**corC, Magnesium and cobalt efflux protein CorC in Pseudomonas putida [Q88DN5]**

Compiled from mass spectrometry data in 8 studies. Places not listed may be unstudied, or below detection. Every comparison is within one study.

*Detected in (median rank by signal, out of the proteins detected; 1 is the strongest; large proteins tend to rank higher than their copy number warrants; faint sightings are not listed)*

  cultured cells [no. 780 of 2100 (8 studies, middle half 680 to 930)]

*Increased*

  Pseudomonas putida KT2440 strain HGL0496 cultured in M9 glucose medium; isoprenol vs no isoprenol: 1.6× (n=3)
  Pseudomonas putida KT2440 strain HGL0638 cultured in M9 glucose medium; isoprenol vs no isoprenol: 1.7× (n=3)

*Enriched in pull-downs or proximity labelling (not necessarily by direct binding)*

  Pseudomonas putida KT2440 cells labeled in situ and enriched on streptavidin; PQQ2 probe vs native PQQ: 3.5× (n=4)
  Pseudomonas putida KT2440 cells labeled in situ and enriched on streptavidin; PQQ4 probe vs native PQQ: 2.3× (n=4)